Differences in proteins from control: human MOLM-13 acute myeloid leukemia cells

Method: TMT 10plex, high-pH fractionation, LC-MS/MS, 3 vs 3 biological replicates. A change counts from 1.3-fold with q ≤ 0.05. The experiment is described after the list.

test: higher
Symbol,Accession,Name,Factor,Replicates agreeing,q
MCOLN2,Q8IZK6,Mucolipin-2,1.5-fold,3/3,0.02
FTH1,G3V1D1,Ferritin,1.3-fold,3/3,0.02

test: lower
Gene or accession,Accession,Description,Factor,Replicates agreeing,q
CHCHD2,Q9Y6H1,Coiled-coil-helix-coiled-coil-helix domain-containing protein 2,1.7-fold,3/3,0.003
TBC1D5,B9A6K1,TBC1 domain family member 5,1.5-fold,3/3,0.003
DIAPH3,Q9NSV4,Protein diaphanous homolog 3,1.5-fold,3/3,0.04
ALDH18A1,P54886,Delta-1-pyrroline-5-carboxylate synthase,1.5-fold,3/3,0.003
LAMP5,Q9UJQ1,Lysosome-associated membrane glycoprotein 5,1.4-fold,3/3,0.01
TMBIM6,F8W1G3,Transmembrane BAX inhibitor motif containing 6,1.4-fold,3/3,0.02
B4DQ56,B4DQ56,Syndecan,1.4-fold,3/3,0.04
B2R649,B2R649,3-hydroxy-3-methylglutaryl coenzyme A reductase,1.4-fold,3/3,0.02
MYDGF,Q969H8,Myeloid-derived growth factor,1.3-fold,3/3,0.04

What differed: CP-456773 (125 µg/mL, 24 h) vs untreated. MOLM-13 is a human acute myeloid leukemia cell line that carries an internal tandem duplication in the FLT3 receptor tyrosine kinase and expresses the NLRP3 inflammasome sensor. The cells were cultured for 24 hours with 125 µg/mL CP-456773 (also known as CRID3 or MCC950), a small-molecule inhibitor of NLRP3, and compared with untreated cells. NLRP3 inhibition has been reported to arrest these cells in G0/G1, cause signs of senescence and promote apoptosis in FLT3-mutant AML lines.

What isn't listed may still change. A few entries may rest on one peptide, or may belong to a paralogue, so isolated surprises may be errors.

Few proteins change, and the shifts are small. Ferritin heavy chain and the endolysosomal channel mucolipin-2 rise, while HMG-CoA reductase, the proline-synthesis enzyme ALDH18A1 and the mitochondrial protein CHCHD2 fall. The drug concentration is high, so some effects may not come from NLRP3 inhibition, and isobaric labelling tends to compress fold changes.